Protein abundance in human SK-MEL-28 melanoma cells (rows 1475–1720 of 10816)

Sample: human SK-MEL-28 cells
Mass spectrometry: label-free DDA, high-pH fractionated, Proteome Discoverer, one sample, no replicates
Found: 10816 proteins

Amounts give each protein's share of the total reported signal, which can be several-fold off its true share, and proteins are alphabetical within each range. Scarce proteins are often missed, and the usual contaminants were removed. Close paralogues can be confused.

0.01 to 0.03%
AARS2 Alanine--tRNA ligase, mitochondrial
ABHD12 Lysophosphatidylserine lipase ABHD12
ACBD3 Golgi resident protein GCP60
ACOT9 Acyl-coenzyme A thioesterase 9, mitochondrial
ACSF2 Medium-chain acyl-CoA ligase ACSF2, mitochondrial
ACTR1A Alpha-centractin
ADPGK ADP-dependent glucokinase
ADRM1 Proteasomal ubiquitin receptor ADRM1
AGFG1 Arf-GAP domain and FG repeat-containing protein 1
AGK Acylglycerol kinase, mitochondrial
AHCTF1 Protein ELYS
AIP AH receptor-interacting protein
ALCAM CD166 antigen
ALDH3A2 Aldehyde dehydrogenase family 3 member A2
AMDHD2 N-acetylglucosamine-6-phosphate deacetylase
AP3M1 AP-3 complex subunit mu-1
ARFIP1 Arfaptin-1
ARHGAP1 Rho GTPase-activating protein 1
ATG4B Cysteine protease ATG4B
ATP1B1 Sodium/potassium-transporting ATPase subunit beta-1
ATP2C1 Calcium-transporting ATPase type 2C member 1
ATXN2 Ataxin-2
BCL2L13 Bcl-2-like protein 13
BYSL Bystin
CAP2 Adenylyl cyclase-associated protein 2
CAPZA2 F-actin-capping protein subunit alpha-2
CARMIL1 F-actin-uncapping protein LRRC16A
CARS2 Probable cysteine--tRNA ligase, mitochondrial
CASP4 Caspase-4
CD59 CD59 glycoprotein
CDC42BPB Serine/threonine-protein kinase MRCK beta
CDC73 Parafibromin
CENPF Centromere protein F
CHD1 Chromodomain-helicase-DNA-binding protein 1
CIT Citron Rho-interacting kinase
CLASP2 CLIP-associating protein 2
CLPTM1 Putative lipid scramblase CLPTM1
CMAS N-acylneuraminate cytidylyltransferase
CNBP CCHC-type zinc finger nucleic acid binding protein
COPS2 COP9 signalosome complex subunit 2
COPS5 COP9 signalosome complex subunit 5
CPD Carboxypeptidase D
CPPED1 Serine/threonine-protein phosphatase CPPED1
CPT2 Carnitine O-palmitoyltransferase 2, mitochondrial
CRKL Crk-like protein
CSNK1A1 Casein kinase I isoform alpha
CYB5B Cytochrome b5 type B
CYP27A1 Sterol 26-hydroxylase, mitochondrial
DAP3 Small ribosomal subunit protein mS29
DCTPP1 dCTP pyrophosphatase 1
DCUN1D5 DCN1-like protein 5
DDX3X ATP-dependent RNA helicase DDX3X
DDX47 Probable ATP-dependent RNA helicase DDX47
DHX36 ATP-dependent DNA/RNA helicase DHX36
DHX37 Probable ATP-dependent RNA helicase DHX37
DIABLO Diablo IAP-binding mitochondrial protein
DIDO1 Death-inducer obliterator 1
DNAJA3 DnaJ homolog subfamily A member 3, mitochondrial
DNAJC11 DnaJ homolog subfamily C member 11
DNAJC3 DnaJ homolog subfamily C member 3
DOCK10 Dedicator of cytokinesis protein 10
DSP Desmoplakin
DUT Deoxyuridine 5'-triphosphate nucleotidohydrolase, mitochondrial
ECHDC1 Ethylmalonyl-CoA decarboxylase
EDF1 Endothelial differentiation-related factor 1
ELOA Elongin-A
ENAH Protein enabled homolog
ENSA Alpha-endosulfine
EPB41L2 Band 4.1-like protein 2
ERGIC3 Endoplasmic reticulum-Golgi intermediate compartment protein 3
ESYT2 Extended synaptotagmin-2
ETHE1 Persulfide dioxygenase ETHE1, mitochondrial
EXOC4 Exocyst complex component 4
FHOD1 FH1/FH2 domain-containing protein 1
FLOT1 Flotillin-1
FNDC3B Fibronectin type III domain-containing protein 3B
FSCN1 Fascin
FXR2 RNA-binding protein FXR2
GALE UDP-glucose 4-epimerase
GALK1 Galactokinase
GBE1 1,4-alpha-glucan-branching enzyme
GCLM Glutamate--cysteine ligase regulatory subunit
GGCT Gamma-glutamylcyclotransferase
GLA Alpha-galactosidase A
GLB1 Beta-galactosidase
GMPPA Mannose-1-phosphate guanylyltransferase regulatory subunit alpha
GNA13 Guanine nucleotide-binding protein subunit alpha-13
GNE Bifunctional UDP-N-acetylglucosamine 2-epimerase/N-acetylmannosamine kinase
GPX8 Probable glutathione peroxidase 8
GRWD1 Glutamate-rich WD repeat-containing protein 1
GTF2B Transcription initiation factor IIB
GYS1 Glycogen [starch] synthase, muscle
HACD3 Very-long-chain (3R)-3-hydroxyacyl-CoA dehydratase 3
HDAC1 Histone deacetylase 1
HEATR1 HEAT repeat-containing protein 1
HEBP1 Heme-binding protein 1
HMGA1 High mobility group protein HMG-I/HMG-Y
IDE Insulin-degrading enzyme
IDH3G Isocitrate dehydrogenase [NAD] subunit gamma, mitochondrial
INPP5J Phosphatidylinositol 4,5-bisphosphate 5-phosphatase A
ISYNA1 Inositol-3-phosphate synthase 1
ITGB4 Integrin beta-4
ITGB5 Integrin beta-5
KIF2A Kinesin-like protein KIF2A
KNOP1 Lysine-rich nucleolar protein 1
KRT18 Keratin, type I cytoskeletal 18
LAMP1 Lysosome-associated membrane glycoprotein 1
LRBA Lipopolysaccharide-responsive and beige-like anchor protein
LRP1 Prolow-density lipoprotein receptor-related protein 1
LSM4 U6 snRNA-associated Sm-like protein LSm4
LUC7L3 Luc7-like protein 3
LYAR Cell growth-regulating nucleolar protein
LZIC Protein LZIC
LZTS1 Leucine zipper putative tumor suppressor 1
MAGOH Protein mago nashi homolog
MAN2B1 Lysosomal alpha-mannosidase
MAP1S Microtubule-associated protein 1S
ME1 NADP-dependent malic enzyme
MED15 Mediator of RNA polymerase II transcription subunit 15
MFGE8 Lactadherin
MMS19 MMS19 nucleotide excision repair protein homolog
MOB1B MOB kinase activator 1B
MORC2 ATPase MORC2
MOV10 Helicase MOV-10
MPST 3-mercaptopyruvate sulfurtransferase
MRPL15 Large ribosomal subunit protein uL15m
MRPL37 Large ribosomal subunit protein mL37
MRPS7 Small ribosomal subunit protein uS7m
MSI2 RNA-binding protein Musashi homolog 2
MYG1 MYG1 exonuclease
MYO6 Unconventional myosin-VI
NAA25 N-alpha-acetyltransferase 25, NatB auxiliary subunit
NAA50 N-alpha-acetyltransferase 50
NAE1 NEDD8-activating enzyme E1 regulatory subunit
NCAPG Condensin complex subunit 3
NCBP1 Nuclear cap-binding protein subunit 1
NCEH1 Neutral cholesterol ester hydrolase 1
NDUFA13 NADH dehydrogenase [ubiquinone] 1 alpha subcomplex subunit 13
NDUFA4 Cytochrome c oxidase subunit NDUFA4
NDUFA9 NADH dehydrogenase [ubiquinone] 1 alpha subcomplex subunit 9, mitochondrial
NEDD4L E3 ubiquitin-protein ligase NEDD4-like
NFKB1 Nuclear factor NF-kappa-B p105 subunit
NIF3L1 NIF3-like protein 1
NIPSNAP1 Protein NipSnap homolog 1
NKRF NF-kappa-B-repressing factor
NNMT Nicotinamide N-methyltransferase
NPC1 NPC intracellular cholesterol transporter 1
NRDC Nardilysin
NUFIP2 FMR1-interacting protein NUFIP2
NUP88 Nuclear pore complex protein Nup88
OGT UDP-N-acetylglucosamine--peptide N-acetylglucosaminyltransferase 110 kDa subunit
P4HA2 Prolyl 4-hydroxylase subunit alpha-2
PARVA Alpha-parvin
PCK2 Phosphoenolpyruvate carboxykinase [GTP], mitochondrial
PCNT Pericentrin
PELO Protein pelota homolog
PGAM5 Serine/threonine-protein phosphatase PGAM5, mitochondrial
PI4K2A Phosphatidylinositol 4-kinase type 2-alpha
PKN2 Serine/threonine-protein kinase N2
PLCG1 1-phosphatidylinositol 4,5-bisphosphate phosphodiesterase gamma-1
PLRG1 Pleiotropic regulator 1
PNPLA6 Patatin-like phospholipase domain-containing protein 6
PNPO Pyridoxine-5'-phosphate oxidase
PPAN Suppressor of SWI4 1 homolog
PPID Peptidyl-prolyl cis-trans isomerase D
PPIL1 Peptidyl-prolyl cis-trans isomerase-like 1
PPM1F Protein phosphatase 1F
PPP1CA Serine/threonine-protein phosphatase PP1-alpha catalytic subunit
PRPF4 U4/U6 small nuclear ribonucleoprotein Prp4
PSMB6 Proteasome subunit beta type-6
PSMG3 Proteasome assembly chaperone 3
PSPH Phosphoserine phosphatase
QPCTL Glutaminyl-peptide cyclotransferase-like protein
RABGGTA Geranylgeranyl transferase type-2 subunit alpha
RAI1 Retinoic acid-induced protein 1
RFC4 Replication factor C subunit 4
RIF1 Telomere-associated protein RIF1
RNF114 E3 ubiquitin-protein ligase RNF114
RNPS1 RNA-binding protein with serine-rich domain 1
RPAP3 RNA polymerase II-associated protein 3
RPS21 Small ribosomal subunit protein eS21
RPS6KA3 Ribosomal protein S6 kinase alpha-3
RRM2 Ribonucleoside-diphosphate reductase subunit M2
RSU1 Ras suppressor protein 1
RTCA RNA 3'-terminal phosphate cyclase
RUFY1 RUN and FYVE domain-containing protein 1
S100B Protein S100-B
SBDS Ribosome maturation protein SBDS
SCAMP1 Secretory carrier-associated membrane protein 1
SCFD1 Sec1 family domain-containing protein 1
SCRIB Protein scribble homolog
SEC24A Protein transport protein Sec24A
SEC24D Protein transport protein Sec24D
SEC61A1 Protein transport protein Sec61 subunit alpha isoform 1
SEPTIN11 Septin-11
SH3BP4 SH3 domain-binding protein 4
SKIC8 Superkiller complex protein 8
SLC25A1 Tricarboxylate transport protein, mitochondrial
SLTM SAFB-like transcription modulator
SMARCC1 SWI/SNF complex subunit SMARCC1
SNRPA U1 small nuclear ribonucleoprotein A
SNRPG Small nuclear ribonucleoprotein G
SNX18 Sorting nexin-18
SOAT1 Sterol O-acyltransferase 1
SPART Spartin
SPEN Msx2-interacting protein
SRP9 Signal recognition particle 9 kDa protein
SRSF9 Serine/arginine-rich splicing factor 9
SSR1 Translocon-associated protein subunit alpha
STAMBP STAM-binding protein
STT3A Dolichyl-diphosphooligosaccharide--protein glycosyltransferase subunit STT3A
SUCLA2 Succinate--CoA ligase [ADP-forming] subunit beta, mitochondrial
SUGP2 SURP and G-patch domain-containing protein 2
SUMF2 Inactive C-alpha-formylglycine-generating enzyme 2
SUN2 SUN domain-containing protein 2
TANC1 Protein TANC1
TBC1D4 TBC1 domain family member 4
TBRG4 FAST kinase domain-containing protein 4
TCEA1 Transcription elongation factor A protein 1
TFIP11 Tuftelin-interacting protein 11
TM9SF4 Transmembrane 9 superfamily member 4
TRABD TraB domain-containing protein
TRIM2 Tripartite motif-containing protein 2
TRIP13 Pachytene checkpoint protein 2 homolog
TRRAP Transformation/transcription domain-associated protein
TSNAX Translin-associated protein X
UBE2O (E3-independent) E2 ubiquitin-conjugating enzyme
UBQLN1 Ubiquilin-1
UCHL1 Ubiquitin carboxyl-terminal hydrolase isozyme L1
UCHL3 Ubiquitin carboxyl-terminal hydrolase isozyme L3
UCHL5 Ubiquitin carboxyl-terminal hydrolase isozyme L5
UQCRQ Cytochrome b-c1 complex subunit 8
USP10 Ubiquitin carboxyl-terminal hydrolase 10
USP8 Ubiquitin carboxyl-terminal hydrolase 8
UTP14A U3 small nucleolar RNA-associated protein 14 homolog A
UTP18 U3 small nucleolar RNA-associated protein 18 homolog
VAMP3 Vesicle-associated membrane protein 3
VDAC3 Non-selective voltage-gated ion channel VDAC3
VTA1 Vacuolar protein sorting-associated protein VTA1 homolog
VWA8 von Willebrand factor A domain-containing protein 8
WARS2 Tryptophan--tRNA ligase, mitochondrial
WDR81 WD repeat-containing protein 81
XPO5 Exportin-5
XRN1 5'-3' exoribonuclease 1
ZC3H14 Zinc finger CCCH domain-containing protein 14

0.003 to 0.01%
SLC29A1 Equilibrative nucleoside transporter 1